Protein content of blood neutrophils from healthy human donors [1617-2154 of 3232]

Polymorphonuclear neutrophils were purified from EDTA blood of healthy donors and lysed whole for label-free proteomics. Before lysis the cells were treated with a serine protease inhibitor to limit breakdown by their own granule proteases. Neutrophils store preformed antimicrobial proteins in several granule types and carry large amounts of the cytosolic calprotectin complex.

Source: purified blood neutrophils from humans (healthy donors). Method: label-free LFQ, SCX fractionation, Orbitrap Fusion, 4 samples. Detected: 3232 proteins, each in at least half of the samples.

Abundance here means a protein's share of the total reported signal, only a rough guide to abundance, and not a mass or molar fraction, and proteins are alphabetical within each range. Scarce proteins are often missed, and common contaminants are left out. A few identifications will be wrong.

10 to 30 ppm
Gene	Description
ABCF1	ATP-binding cassette sub-family F member 1
ABRAXAS2	BRISC complex subunit Abraxas 2
ACBD3	Golgi resident protein GCP60
ACP3	Prostatic acid phosphatase
ADA2	Adenosine deaminase 2
ADPRS	ADP-ribosylhydrolase ARH3
ADRM1	Proteasomal ubiquitin receptor ADRM1
AGTPBP1	Cytosolic carboxypeptidase 1
AHSA1	Activator of 90 kDa heat shock protein ATPase homolog 1
AIMP1	Aminoacyl tRNA synthase complex-interacting multifunctional protein 1
ANTXR2	Anthrax toxin receptor 2
AP3M1	AP-3 complex subunit mu-1
AP3S1	AP-3 complex subunit sigma-1
ARHGEF18	Rho guanine nucleotide exchange factor 18
ARSA	Arylsulfatase A
ATP11A	Phospholipid-transporting ATPase IH
ATP1B3	Sodium/potassium-transporting ATPase subunit beta-3
ATP2A2	Sarcoplasmic/endoplasmic reticulum calcium ATPase 2
ATP5MF	ATP synthase F(0) complex subunit f, mitochondrial
ATP5PF	ATP synthase peripheral stalk subunit F6, mitochondrial
ATP6V1D	V-type proton ATPase subunit D
ATP6V1F	V-type proton ATPase subunit F
BACC1	BPTF-associated chromatin complex component 1
BCL2L13	Bcl-2-like protein 13
BCLAF1	Bcl-2-associated transcription factor 1
BICD2	Protein bicaudal D homolog 2
BLMH	Bleomycin hydrolase
BOLA2	BolA-like protein 2
BORCS6	BLOC-1-related complex subunit 6
C1QBP	Complement component 1 Q subcomponent-binding protein, mitochondrial
CAMKK2	Calcium/calmodulin-dependent protein kinase kinase 2
CARHSP1	Calcium-regulated heat-stable protein 1
CBFB	Core-binding factor subunit beta
CBR1	Carbonyl reductase [NADPH] 1
CCAR1	Cell division cycle and apoptosis regulator protein 1
CD55	Complement decay-accelerating factor
CD93	Complement component C1q receptor
CDC5L	Cell division cycle 5-like protein
CDIPT	CDP-diacylglycerol--inositol 3-phosphatidyltransferase
CHCHD3	MICOS complex subunit MIC19
CHD4	Chromodomain-helicase-DNA-binding protein 4
CHMP2B	Charged multivesicular body protein 2b
CHMP3	Charged multivesicular body protein 3
CHMP4A	Charged multivesicular body protein 4a
CHMP5	Charged multivesicular body protein 5
CHMP6	Charged multivesicular body protein 6
CIB1	Calcium and integrin-binding protein 1
CLEC4A	C-type lectin domain family 4 member A
CLEC5A	C-type lectin domain family 5 member A
CNOT1	CCR4-NOT transcription complex subunit 1
COLGALT1	Procollagen galactosyltransferase 1
COMMD3	COMM domain-containing protein 3
COMMD8	COMM domain-containing protein 8
COMMD9	COMM domain-containing protein 9
COPE	Coatomer subunit epsilon
COPG2	Coatomer subunit gamma-2
COX6C	Cytochrome c oxidase subunit 6C
CPSF7	Cleavage and polyadenylation specificity factor subunit 7
CRACR2A	EF-hand calcium-binding domain-containing protein 4B
CRYBG1	Beta/gamma crystallin domain-containing protein 1
CSNK2A1/CSNK2A3	Casein kinase II subunit alpha
CTBP1	C-terminal-binding protein 1
CTBP2	C-terminal-binding protein 2
CTPS1	CTP synthase 1
CTSB	Cathepsin B
CUL2	Cullin-2
CYB5R1	NADH-cytochrome b5 reductase 1
CYTH1	Cytohesin-1
CZIB	CXXC motif containing zinc binding protein
DAPK2	Death-associated protein kinase 2
DAZAP1	DAZ-associated protein 1
DCTN4	Dynactin subunit 4
DDX42	ATP-dependent RNA helicase DDX42
DDX46	Probable ATP-dependent RNA helicase DDX46
DDX5	Probable ATP-dependent RNA helicase DDX5
DENND3	DENN domain-containing protein 3
DIP2B	Disco-interacting protein 2 homolog B
DNAJA1	DnaJ homolog subfamily A member 1
DNAJB1	DnaJ homolog subfamily B member 1
DNAJC7	DnaJ homolog subfamily C member 7
DNMT1	DNA (cytosine-5)-methyltransferase 1
DPM1	Dolichol-phosphate mannosyltransferase subunit 1
DPYD	Dihydropyrimidine dehydrogenase [NADP(+)]
DYNLL1	Dynein light chain 1, cytoplasmic
DYNLRB1/DYNLRB2	Dynein light chain roadblock-type 1
ECPAS	Proteasome adapter and scaffold protein ECM29
EHBP1L1	EH domain-binding protein 1-like protein 1
EIF1B	Eukaryotic translation initiation factor 1b
EIF3K	Eukaryotic translation initiation factor 3 subunit K
EIF3M	Eukaryotic translation initiation factor 3 subunit M
EIF4A2	Eukaryotic initiation factor 4A-II
EMB	Embigin
EXOC2	Exocyst complex component 2
EXOC3	Exocyst complex component 3
EXOC7	Exocyst complex component 7
FADD	FAS-associated death domain protein
FBL	rRNA 2'-O-methyltransferase fibrillarin
FGD4	FYVE, RhoGEF and PH domain-containing protein 4
FHIP2A	FHF complex subunit HOOK interacting protein 2A
FKBP2	Peptidyl-prolyl cis-trans isomerase FKBP2
FN3KRP	Ketosamine-3-kinase
FNTA	Protein farnesyltransferase/geranylgeranyltransferase type-1 subunit alpha
FRYL	Protein furry homolog-like
GAPVD1	GTPase-activating protein and VPS9 domain-containing protein 1
GATD3	Glutamine amidotransferase-like class 1 domain-containing protein 3, mitochondrial
GCDH	Glutaryl-CoA dehydrogenase, mitochondrial
GCN1	Stalled ribosome sensor GCN1
GFPT1	Glutamine--fructose-6-phosphate aminotransferase [isomerizing] 1
GLB1	Beta-galactosidase
GLRX3	Glutaredoxin-3
GNG7	Guanine nucleotide-binding protein G(I)/G(S)/G(O) subunit gamma-7
GTPBP1	GTP-binding protein 1
HAGH	Hydroxyacylglutathione hydrolase, mitochondrial
HDGFL2	Hepatoma-derived growth factor-related protein 2
HERC4	Probable E3 ubiquitin-protein ligase HERC4
HLA-B	HLA class I histocompatibility antigen, B alpha chain
HPCAL1	Hippocalcin-like protein 1
IKBKG	NF-kappa-B essential modulator
IL18	Interleukin-18
INPP1	Inositol polyphosphate 1-phosphatase
IRAK3	Interleukin-1 receptor-associated kinase 3
ISOC1	Isochorismatase domain-containing protein 1
ITSN2	Intersectin-2
IVD	Isovaleryl-CoA dehydrogenase, mitochondrial
JAK1	Tyrosine-protein kinase JAK1
KIAA0513	Uncharacterized protein KIAA0513
LAIR1	Leukocyte-associated immunoglobulin-like receptor 1
LANCL1	Glutathione S-transferase LANCL1
LGALSL	Galectin-related protein
LIG3	DNA ligase 3
LIMD2	LIM domain-containing protein 2
LRPPRC	Leucine-rich PPR motif-containing protein, mitochondrial
LRRC25	Leucine-rich repeat-containing protein 25
LRRC47	Leucine-rich repeat-containing protein 47
LRRC57	Leucine-rich repeat-containing protein 57
LSM2	U6 snRNA-associated Sm-like protein LSm2
LSM3	U6 snRNA-associated Sm-like protein LSm3
LXN	Latexin
LYST	Lysosomal-trafficking regulator
MAGOHB	Protein mago nashi homolog 2
MANF	Mesencephalic astrocyte-derived neurotrophic factor
MAP3K2	Mitogen-activated protein kinase kinase kinase 2
MAP4K4	Mitogen-activated protein kinase kinase kinase kinase 4
MARCKSL1	MARCKS-related protein
MAT2B	Methionine adenosyltransferase 2 subunit beta
MESD	LRP chaperone MESD
MIA2	Melanoma inhibitory activity protein 2
MIA3	Transport and Golgi organization protein 1 homolog
MICU2	Calcium uptake protein 2, mitochondrial
MIDEAS	Mitotic deacetylase-associated SANT domain protein
MOGS	Mannosyl-oligosaccharide glucosidase
MPDU1	Mannose-P-dolichol utilization defect 1 protein
MYCBP2	E3 ubiquitin-protein ligase MYCBP2
MYD88	Myeloid differentiation primary response protein MyD88
N4BP1	NEDD4-binding protein 1
NAA15	N-alpha-acetyltransferase 15, NatA auxiliary subunit
NAE1	NEDD8-activating enzyme E1 regulatory subunit
NAPG	Gamma-soluble NSF attachment protein
NDRG1	Protein NDRG1
NDUFS1	NADH-ubiquinone oxidoreductase 75 kDa subunit, mitochondrial
NEDD8	Ubiquitin-like protein NEDD8
NHLRC2	NHL repeat-containing protein 2
NIT1	Deaminated glutathione amidase
NPLOC4	Nuclear protein localization protein 4 homolog
NRBF2	Nuclear receptor-binding factor 2
NUDT3	Diphosphoinositol polyphosphate phosphohydrolase 1
NUP133	Nuclear pore complex protein Nup133
NUP153	Nuclear pore complex protein Nup153
NUP160	Nuclear pore complex protein Nup160
NUP214	Nuclear pore complex protein Nup214
OGFR	Opioid growth factor receptor
OPA1	Dynamin-like GTPase OPA1, mitochondrial
OSBP	Oxysterol-binding protein 1
OSBPL11	Oxysterol-binding protein-related protein 11
OSBPL1A	Oxysterol-binding protein-related protein 1
OXCT1	Succinyl-CoA:3-ketoacid coenzyme A transferase 1, mitochondrial
OXR1	Oxidation resistance protein 1
PBDC1	Protein PBDC1
PCYT1A	Choline-phosphate cytidylyltransferase A
PDAP1	28 kDa heat- and acid-stable phosphoprotein
PDHA1	Pyruvate dehydrogenase E1 component subunit alpha, somatic form, mitochondrial
PDK3	[Pyruvate dehydrogenase (acetyl-transferring)] kinase isozyme 3, mitochondrial
PDLIM2	PDZ and LIM domain protein 2
PDLIM5	PDZ and LIM domain protein 5
PEAK3	Protein PEAK3
PFAS	Phosphoribosylformylglycinamidine synthase
PHPT1	14 kDa phosphohistidine phosphatase
PITHD1	PITH domain-containing protein 1
PMM2	Phosphomannomutase 2
POLR2A	DNA-directed RNA polymerase II subunit RPB1
POLR2B	DNA-directed RNA polymerase II subunit RPB2
POLR2C	DNA-directed RNA polymerase II subunit RPB3
PPID	Peptidyl-prolyl cis-trans isomerase D
PPIL1	Peptidyl-prolyl cis-trans isomerase-like 1
PPP1R9B	Neurabin-2
PPP4C	Serine/threonine-protein phosphatase 4 catalytic subunit
PPP5C	Serine/threonine-protein phosphatase 5
PPP6R3	Serine/threonine-protein phosphatase 6 regulatory subunit 3
PRMT5	Protein arginine N-methyltransferase 5
PRPF6	Pre-mRNA-processing factor 6
PRPS2	Ribose-phosphate pyrophosphokinase 2
PRPSAP1	Phosphoribosyl pyrophosphate synthase-associated protein 1
PRPSAP2	Phosphoribosyl pyrophosphate synthase-associated protein 2
PSMB10	Proteasome subunit beta type-10
PSMD8	26S proteasome non-ATPase regulatory subunit 8
PSME3	Proteasome activator complex subunit 3
PTPN11	Tyrosine-protein phosphatase non-receptor type 11
PTPN7	Tyrosine-protein phosphatase non-receptor type 7
PTRHD1	Putative peptidyl-tRNA hydrolase PTRHD1
RAD50	DNA repair protein RAD50
RAF1	RAF proto-oncogene serine/threonine-protein kinase
RALA	Ras-related protein Ral-A
RALBP1	RalA-binding protein 1
RALGAPA2	Ral GTPase-activating protein subunit alpha-2
RALGAPB	Ral GTPase-activating protein subunit beta
RAP1GDS1	Rap1 GTPase-GDP dissociation stimulator 1
RAP2C	Ras-related protein Rap-2c
RAPGEF6	Rap guanine nucleotide exchange factor 6
RASGRP4	RAS guanyl-releasing protein 4
RBM12	RNA-binding protein 12
RBM25	RNA-binding protein 25
RCC2	Protein RCC2
REL	Proto-oncogene c-Rel
RELA	Transcription factor p65
REPS2	RalBP1-associated Eps domain-containing protein 2
RER1	Protein RER1
RIN3	Ras and Rab interactor 3
RNPS1	RNA-binding protein with serine-rich domain 1
ROCK2	Rho-associated protein kinase 2
RPL18	Large ribosomal subunit protein eL18
RPL23	Large ribosomal subunit protein uL14
RPL24	Large ribosomal subunit protein eL24
RPL29	Large ribosomal subunit protein eL29
RPL30	Large ribosomal subunit protein eL30
RPL9	Large ribosomal subunit protein uL6
RPRD1B	Regulation of nuclear pre-mRNA domain-containing protein 1B
RPS26/RPS26P11	Small ribosomal subunit protein eS26
SAMD9	Sterile alpha motif domain-containing protein 9
SAMD9L	Sterile alpha motif domain-containing protein 9-like
SAMHD1	Deoxynucleoside triphosphate triphosphohydrolase SAMHD1
SCAMP1	Secretory carrier-associated membrane protein 1
SCCPDH	Saccharopine dehydrogenase-like oxidoreductase
SCYL2	SCY1-like protein 2
SEC61B	Protein transport protein Sec61 subunit beta
SEPHS1	Selenide, water dikinase 1
SF3B4	Splicing factor 3B subunit 4
SHMT1	Serine hydroxymethyltransferase, cytosolic
SKIC8	Superkiller complex protein 8
SLTM	SAFB-like transcription modulator
SMAP	Small acidic protein
SMARCE1	SWI/SNF-related matrix-associated actin-dependent regulator of chromatin subfamily E member 1
SMS	Spermine synthase
SMU1	WD40 repeat-containing protein SMU1
SNAPIN	SNARE-associated protein Snapin
SNRPD1	Small nuclear ribonucleoprotein Sm D1
SP100	Nuclear autoantigen Sp-100
SPCS1	Signal peptidase complex subunit 1
SSH3	Protein phosphatase Slingshot homolog 3
SSRP1	FACT complex subunit SSRP1
STAT6	Signal transducer and activator of transcription 6
STK24	Serine/threonine-protein kinase 24
STOML2	Stomatin-like protein 2, mitochondrial
STRAP	Serine-threonine kinase receptor-associated protein
SUCLA2	Succinate--CoA ligase [ADP-forming] subunit beta, mitochondrial
SVIP	Small VCP/p97-interacting protein
SYNGR1	Synaptogyrin-1
TAPBP	Tapasin
TBC1D10C	Carabin
TCERG1	Transcription elongation regulator 1
TIPRL	TIP41-like protein
TMBIM1	Protein lifeguard 3
TMCC3	Transmembrane and coiled-coil domain protein 3
TMED5	Transmembrane emp24 domain-containing protein 5
TMEM33	Transmembrane protein 33
TNFAIP2	Tumor necrosis factor alpha-induced protein 2
TRADD	Tumor necrosis factor receptor type 1-associated DEATH domain protein
TRAF3IP3	TRAF3-interacting JNK-activating modulator
TRIM28	Transcription intermediary factor 1-beta
TTR	Transthyretin
TXNDC5	Thioredoxin domain-containing protein 5
UBA3	NEDD8-activating enzyme E1 catalytic subunit
UBE2D2	Ubiquitin-conjugating enzyme E2 D2
UBLCP1	Ubiquitin-like domain-containing CTD phosphatase 1
UFM1	Ubiquitin-fold modifier 1
UNC45A	Protein unc-45 homolog A
USP24	Ubiquitin carboxyl-terminal hydrolase 24
USP47	Ubiquitin carboxyl-terminal hydrolase 47
VPS26C	Vacuolar protein sorting-associated protein 26C
VPS28	Vacuolar protein sorting-associated protein 28 homolog
VPS33A	Vacuolar protein sorting-associated protein 33A
VPS33B	Vacuolar protein sorting-associated protein 33B
VPS37B	Vacuolar protein sorting-associated protein 37B
VPS39	Vam6/Vps39-like protein
VSTM1	V-set and transmembrane domain-containing protein 1
VTI1B	Vesicle transport through interaction with t-SNAREs homolog 1B
WASH3P/WASH2P	Putative WAS protein family homolog 3
WASHC3	WASH complex subunit 3
WDFY4	WD repeat- and FYVE domain-containing protein 4
WDR37	WD repeat-containing protein 37
XRN2	5'-3' exoribonuclease 2
YIF1B	Protein YIF1B
YTHDF3	YTH domain-containing family protein 3
ZNF207	BUB3-interacting and GLEBS motif-containing protein ZNF207
ZNF512	Zinc finger protein 512

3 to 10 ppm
Gene name	Name
AAK1	AP2-associated protein kinase 1
ACOT13	Acyl-coenzyme A thioesterase 13
AGAP2	Arf-GAP with GTPase, ANK repeat and PH domain-containing protein 2
AGO1	Protein argonaute-1
AIMP2	Aminoacyl tRNA synthase complex-interacting multifunctional protein 2
AIP	AH receptor-interacting protein
ALDH3A2	Aldehyde dehydrogenase family 3 member A2
ALDH6A1	Methylmalonate-semialdehyde/malonate-semialdehyde dehydrogenase [acylating], mitochondrial
ANO6	Anoctamin-6
AP1G2	AP-1 complex subunit gamma-like 2
AP2A2	AP-2 complex subunit alpha-2
AP2S1	AP-2 complex subunit sigma
ARAF	Serine/threonine-protein kinase A-Raf
ARL11	ADP-ribosylation factor-like protein 11
ATE1	Arginyl-tRNA--protein transferase 1
ATM	Serine-protein kinase ATM
ATP13A1	Endoplasmic reticulum transmembrane helix translocase
ATP5ME	ATP synthase F(0) complex subunit e, mitochondrial
ATP8B4	Probable phospholipid-transporting ATPase IM
BABAM1	BRISC and BRCA1-A complex member 1
BABAM2	BRISC and BRCA1-A complex member 2
BAG6	Large proline-rich protein BAG6
BAZ1B	Tyrosine-protein kinase BAZ1B
BCAP29	B-cell receptor-associated protein 29
BORCS5	BLOC-1-related complex subunit 5
BORCS7	BLOC-1-related complex subunit 7
C16orf54	Transmembrane protein C16orf54
CA2	Carbonic anhydrase 2
CEACAM3	Cell adhesion molecule CEACAM3
CEBPB	CCAAT/enhancer-binding protein beta
CEMIP2	Cell surface hyaluronidase CEMIP2
CHTOP	Chromatin target of PRMT1 protein
CKAP5	Cytoskeleton-associated protein 5
CMAS	N-acylneuraminate cytidylyltransferase
COMMD1	COMM domain-containing protein 1
COMMD10	COMM domain-containing protein 10
COMMD5	COMM domain-containing protein 5
COPS6	COP9 signalosome complex subunit 6
COPS7B	COP9 signalosome complex subunit 7b
CORO2A	Coronin-2A
CPSF6	Cleavage and polyadenylation specificity factor subunit 6
CSNK2A2	Casein kinase II subunit alpha'
CTDSP1	Carboxy-terminal domain RNA polymerase II polypeptide A small phosphatase 1
CUTA	Protein CutA
CYB5R4	Cytochrome b5 reductase 4
CYTH4	Cytohesin-4
DCUN1D1	DCN1-like protein 1
DDRGK1	DDRGK domain-containing protein 1
DEGS1	Sphingolipid delta(4)-desaturase DES1
DENND10/DENND10P1	DENN domain-containing protein 10
DHRS1	Dehydrogenase/reductase SDR family member 1
DIABLO	Diablo IAP-binding mitochondrial protein
DLAT	Dihydrolipoyllysine-residue acetyltransferase component of pyruvate dehydrogenase complex, mitochondrial
DOK1	Docking protein 1
DRG1	Developmentally-regulated GTP-binding protein 1
ECHDC1	Ethylmalonyl-CoA decarboxylase
EFL1	Elongation factor-like GTPase 1
EIF2B1	Translation initiation factor eIF2B subunit alpha
EIF3G	Eukaryotic translation initiation factor 3 subunit G
EIF4E	Eukaryotic translation initiation factor 4E
EIF4G1	Eukaryotic translation initiation factor 4 gamma 1
ELMOD2	ELMO domain-containing protein 2
EMC1	ER membrane protein complex subunit 1
ENOPH1	Enolase-phosphatase E1
FFAR2	Free fatty acid receptor 2
FKBP4	Peptidyl-prolyl cis-trans isomerase FKBP4
FLI1	Friend leukemia integration 1 transcription factor
GAA	Lysosomal alpha-glucosidase
GHITM	Growth hormone-inducible transmembrane protein
GLA	Alpha-galactosidase A
GLO1	Lactoylglutathione lyase
GLUL	Glutamine synthetase
GMFB	Glia maturation factor beta
GOLGA7	Golgin subfamily A member 7
GPSM3	G-protein-signaling modulator 3
GRN	Progranulin
GSK3A	Glycogen synthase kinase-3 alpha
GSPT1	Eukaryotic peptide chain release factor GTP-binding subunit ERF3A
GSTM2	Glutathione S-transferase Mu 2
HDHD2	Haloacid dehalogenase-like hydrolase domain-containing protein 2
HIKESHI	Protein Hikeshi
HLA-E	HLA class I histocompatibility antigen, alpha chain E
HMGN5	High mobility group nucleosome-binding domain-containing protein 5
HNRNPDL	Heterogeneous nuclear ribonucleoprotein D-like
IGBP1	Immunoglobulin-binding protein 1
IKZF1	DNA-binding protein Ikaros
IPCEF1	Interactor protein for cytohesin exchange factors 1
IPO7	Importin-7
JAGN1	Protein jagunal homolog 1
JAML	Junctional adhesion molecule-like
KIF1B	Kinesin-like protein KIF1B
KRAS	GTPase KRas
LAMTOR5	Ragulator complex protein LAMTOR5
LONP1	Lon protease homolog, mitochondrial
LPCAT3	Lysophospholipid acyltransferase 5
LRBA	Lipopolysaccharide-responsive and beige-like anchor protein
MAST3	Microtubule-associated serine/threonine-protein kinase 3
MAT2A	S-adenosylmethionine synthase isoform type-2
MBNL1/MBNL3/MBNL2	Muscleblind-like protein 1
MEMO1	Protein MEMO1
MGLL	Monoglyceride lipase
MICU1	Calcium uptake protein 1, mitochondrial
MON2	Protein MON2 homolog
MPP1	55 kDa erythrocyte membrane protein
MRE11	Double-strand break repair protein MRE11
MRI1	Methylthioribose-1-phosphate isomerase
MTHFS	5-formyltetrahydrofolate cyclo-ligase
MTMR10	Myotubularin-related protein 10
MX1	Interferon-induced GTP-binding protein Mx1
NAXE	NAD(P)H-hydrate epimerase
NCBP1	Nuclear cap-binding protein subunit 1
NCK1	SH2/SH3 adapter protein NCK1
NDUFV1	NADH dehydrogenase [ubiquinone] flavoprotein 1, mitochondrial
NEDD4	E3 ubiquitin-protein ligase NEDD4
NEK7	Serine/threonine-protein kinase Nek7
NHSL2	NHS-like protein 2
NIPBL	Nipped-B-like protein
NOMO3/NOMO2	BOS complex subunit NOMO3
NPTN	Neuroplastin
NUP85	Nuclear pore complex protein Nup85
OGFRL1	Opioid growth factor receptor-like protein 1
OSBPL2	Oxysterol-binding protein-related protein 2
OSGEP	tRNA N6-adenosine threonylcarbamoyltransferase
OTULIN	Ubiquitin thioesterase otulin
PCTP	Phosphatidylcholine transfer protein
PDIA5	Protein disulfide-isomerase A5
PDPK1/PDPK2P	3-phosphoinositide-dependent protein kinase 1
PECR	Peroxisomal trans-2-enoyl-CoA reductase
PFDN2	Prefoldin subunit 2
PFDN5	Prefoldin subunit 5
PHGDH	D-3-phosphoglycerate dehydrogenase
PHKG2	Phosphorylase b kinase gamma catalytic chain, liver/testis isoform
PITPNM1	Membrane-associated phosphatidylinositol transfer protein 1
PLCL2	Inactive phospholipase C-like protein 2
PNKP	Bifunctional polynucleotide phosphatase/kinase
PPM1G	Protein phosphatase 1G
PPP1R2/PPP1R2B	Protein phosphatase inhibitor 2
PPP1R21	Protein phosphatase 1 regulatory subunit 21
PPP1R3D	Protein phosphatase 1 regulatory subunit 3D
PPP2R1B	Serine/threonine-protein phosphatase 2A 65 kDa regulatory subunit A beta isoform
PRPF4	U4/U6 small nuclear ribonucleoprotein Prp4
PSD4	PH and SEC7 domain-containing protein 4
PSEN1	Presenilin-1
PSMD10	26S proteasome non-ATPase regulatory subunit 10
PSMF1	Proteasome inhibitor PI31 subunit
PTAFR	Platelet-activating factor receptor
PYM1	Partner of Y14 and mago
QKI	KH domain-containing RNA-binding protein QKI
RAB13	Ras-related protein Rab-13
RAB22A	Ras-related protein Rab-22A
RAB9A	Ras-related protein Rab-9A
RAE1	mRNA export factor RAE1
RANBP3	Ran-binding protein 3
RBCK1	RanBP-type and C3HC4-type zinc finger-containing protein 1
RBX1	E3 ubiquitin-protein ligase RBX1
RDX	Radixin
RECQL	ATP-dependent DNA helicase Q1
RIGI	Antiviral innate immune response receptor RIG-I
RIPK1	Receptor-interacting serine/threonine-protein kinase 1
RPE/RPEL1	Ribulose-phosphate 3-epimerase
RPL13A/RPL13AP3	Large ribosomal subunit protein uL13
RPL19	Large ribosomal subunit protein eL19
RPL21	Large ribosomal subunit protein eL21
RPL26/RPL26L1	Large ribosomal subunit protein uL24
RPL34	Large ribosomal subunit protein eL34
RPS15	Small ribosomal subunit protein uS19
RPS23	Small ribosomal subunit protein uS12
RPS24	Small ribosomal subunit protein eS24
RPS27	Small ribosomal subunit protein eS27
RPS6KA5	Ribosomal protein S6 kinase alpha-5
RTCA	RNA 3'-terminal phosphate cyclase
RTF2	Replication termination factor 2
SEC23IP	SEC23-interacting protein
SELENOF	Selenoprotein F
SELPLG	P-selectin glycoprotein ligand 1
SEMA4A	Semaphorin-4A
SGTB	Small glutamine-rich tetratricopeptide repeat-containing protein beta
SLC12A6	Solute carrier family 12 member 6
SLC2A5	Solute carrier family 2, facilitated glucose transporter member 5
SNRPF	Small nuclear ribonucleoprotein F
SNRPG/SNRPGP15	Small nuclear ribonucleoprotein G
SNW1	SNW domain-containing protein 1
SORD	Sorbitol dehydrogenase
SP1	Transcription factor Sp1
SPI1	Transcription factor PU.1
SRA1	Steroid receptor RNA activator 1
SRGAP2/SRGAP2B/SRGAP2C	SLIT-ROBO Rho GTPase-activating protein 2
SRPK1	SRSF protein kinase 1
SRPK2	SRSF protein kinase 2
SRRM1	Serine/arginine repetitive matrix protein 1
SRRM2	Serine/arginine repetitive matrix protein 2
SRSF10/SRSF12	Serine/arginine-rich splicing factor 10
SRSF6	Serine/arginine-rich splicing factor 6
STAM	Signal transducing adapter molecule 1
STX12	Syntaxin-12
STX4	Syntaxin-4
STX5	Syntaxin-5
SUCLG1	Succinate--CoA ligase [ADP/GDP-forming] subunit alpha, mitochondrial
SUPT5H	Transcription elongation factor SPT5
TBC1D13	TBC1 domain family member 13
TBC1D15	TBC1 domain family member 15
TBC1D2B	TBC1 domain family member 2B
TBC1D9B	TBC1 domain family member 9B
TCEAL3/TCEAL6	Transcription elongation factor A protein-like 3
TIAL1	Nucleolysin TIAR
TLR8	Toll-like receptor 8
TM9SF2	Transmembrane 9 superfamily member 2
TMED4	Transmembrane emp24 domain-containing protein 4
TMED7	Transmembrane emp24 domain-containing protein 7
TMT1A	Thiol S-methyltransferase TMT1A
TOMM70	Mitochondrial import receptor subunit TOM70
TOR4A	Torsin-4A
TP53I3	Quinone oxidoreductase PIG3
TRAPPC8	Trafficking protein particle complex subunit 8
TRIP12	E3 ubiquitin-protein ligase TRIP12
TSPAN14	Tetraspanin-14
TST	Thiosulfate sulfurtransferase
TTN	Titin
TXNIP	Thioredoxin-interacting protein
UBA5	Ubiquitin-like modifier-activating enzyme 5
UBASH3B	Ubiquitin-associated and SH3 domain-containing protein B
UBE3C	Ubiquitin-protein ligase E3C
UCHL5	Ubiquitin carboxyl-terminal hydrolase isozyme L5
UFC1	Ubiquitin-fold modifier-conjugating enzyme 1
USP4	Ubiquitin carboxyl-terminal hydrolase 4
VAMP2	Vesicle-associated membrane protein 2
VBP1	Prefoldin subunit 3
VCPIP1	Deubiquitinating protein VCPIP1
VPS25	Vacuolar protein-sorting-associated protein 25
VPS36	Vacuolar protein-sorting-associated protein 36
VPS4A	Vacuolar protein sorting-associated protein 4A
VPS8	Vacuolar protein sorting-associated protein 8 homolog
YY1	Transcriptional repressor protein YY1
ZBED1	E3 SUMO-protein ligase ZBED1